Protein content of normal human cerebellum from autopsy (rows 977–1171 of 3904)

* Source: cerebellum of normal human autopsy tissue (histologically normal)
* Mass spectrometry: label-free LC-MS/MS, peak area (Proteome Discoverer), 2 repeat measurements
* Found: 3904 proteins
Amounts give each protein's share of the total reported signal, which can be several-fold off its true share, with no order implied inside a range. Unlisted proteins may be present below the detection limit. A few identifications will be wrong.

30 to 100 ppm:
ACAD9; ACOT9; ACP1; ACYP2; AGK; AKR1A1; AKR7A3; ALDH1L2; ANXA7; AP2S1; AP3B2; AP3S1; API5; ARPC2; ASAH1; ASPH; ATIC; ATP5F1E; ATP5MK; ATP6V0D2; BDH1; BSN; C3; CAB39; CAB39L; CACYBP; CADM1.
CAP2; CAPNS1; CBSL; CBX1; CCAR2; CCT6B; CDC42EP4; CDK5; CENPV; CHCHD3; CKAP5; CLASP1; CLASP2; CLVS2; CMAS; CMPK1; COPS4; CORO1C; COX7A2L; CPNE3; CRKL; DBI; DCTN1; DDB1; DDX3X; DEFA3; DHX15.
DLG1; DLG2; DLG4; DLST; DNAJB2; DUSP3; DYNC1I1; DYNC1LI2; EEF1D; EHD3; ENOPH1; EPB41; EPDR1; EPHX1; ERICH3; FAAH; FLOT1; FLOT2; FUBP1; GABRB1; GARS1; GMFB; GRB2; GSR; GSTM1; GSTM4; GYG1.
HACD3; HDAC1; HMGB2; HMGN2; HOMER3; HSD17B12; HSDL2; IDH1; ITSN1; JUP; KBTBD11; KCNB1; KHDRBS1; KRT73; KRT9; LASP1; LETM1; LHPP; LRPPRC; LSM3; LYPLA1; MACROD1; MAG; MAP2K2; MARCKSL1; MPI; MPP2.
MTHFD1; MYO5C; NAP1L4; NAXD; NCSTN; NDUFB3; NDUFB7; NDUFB9; NDUFS4; NDUFS7; NEGR1; NRIP2; NUDT21; OPCML; PABPC4; PABPN1; PARP1; PCCA; PCP2; PI4KA; PIP4K2A; PIP4K2B; PITPNA; PLCXD3; PLPBP; PNP; PPA2.
PPP3R1; PPP4C; PRKACA; PRKACB; PRKAR1A; PSMA4; PSMA5; PSMA6; PSMB2; PTGES2; RAB21; RBM39; RCN1; RGS6; RGS7; RPL13; RPL14; RPL23A; RPL29; RPL4; RPL5; RPL7A; RPLP1; RPN1; RPS13; RPS8; SCAMP1.
SCOC; SEPTIN10; SERPINA3; SF3B1; SFXN3; SH3BGRL2; SH3GLB2; SHTN1; SLC17A6; SLC17A7; SLC4A8; SNRPC; SNX3; SRCIN1; STX12; SYNJ1; TBCB; TCEAL3; TFAM; TFG; TIMM8A; TMOD2; TPD52L2; TPP1; TPPP3; TXNDC17; TXNL1.
TXNRD1; TXNRD2; U2AF2; UBA2; UBE4A; VAMP1.